Title: Cerebrospinal fluid metabolites in people with trisomy 21 versus euploid controls (positive-ion LC-MS)

Trisomy 21, the cause of Down syndrome, adds an extra copy of chromosome 21, which carries four interferon receptor genes. Chronic interferon signalling induces IDO1, the enzyme that opens the kynurenine pathway of tryptophan breakdown. This pathway produces kynurenine, which suppresses immune responses, and quinolinic acid, which is toxic to neurons. Here, cerebrospinal fluid from people with and without trisomy 21 was profiled by untargeted positive-ion liquid chromatography–mass spectrometry.

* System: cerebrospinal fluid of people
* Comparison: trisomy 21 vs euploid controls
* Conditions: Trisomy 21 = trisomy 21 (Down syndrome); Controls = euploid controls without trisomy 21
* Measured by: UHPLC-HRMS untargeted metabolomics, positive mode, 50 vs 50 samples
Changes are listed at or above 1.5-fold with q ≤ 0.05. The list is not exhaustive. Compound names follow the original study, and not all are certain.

Of 61 compounds compared, 3 were higher and none lower in “Trisomy 21” than in “Controls”.

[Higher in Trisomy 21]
Formylkynurenine: 1.9-fold, 49/50 agree; 5,6-Dihydrothymine: 1.6-fold, 40/50 agree; CAR 4:0;OH: 1.6-fold, 37/50 agree.

Formylkynurenine, the direct product of IDO1 or TDO acting on tryptophan, shows the largest rise. This fits activation of the kynurenine pathway in the central nervous system. The two groups' fluid came from different research cohorts in Barcelona, so differences in recruitment or handling cannot be fully excluded.